== Akkermansia muciniphila Hemolysin A (Amuc_1825) ==

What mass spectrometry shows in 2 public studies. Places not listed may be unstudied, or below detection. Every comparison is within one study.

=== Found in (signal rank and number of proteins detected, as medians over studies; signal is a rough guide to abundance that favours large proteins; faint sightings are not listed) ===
  cultured cells; no. 930 of 1500 (1 study)

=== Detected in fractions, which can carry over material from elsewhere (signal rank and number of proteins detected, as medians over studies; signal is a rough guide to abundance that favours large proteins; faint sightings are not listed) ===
  cultured cells, extracellular vesicles; no. 350 of 1200 (1 study)

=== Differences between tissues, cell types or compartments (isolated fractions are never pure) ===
  secreted fractions of Akkermansia muciniphila culture medium | extracellular vesicles vs EV-free supernatant | quantified only in Extracellular vesicles (n=3)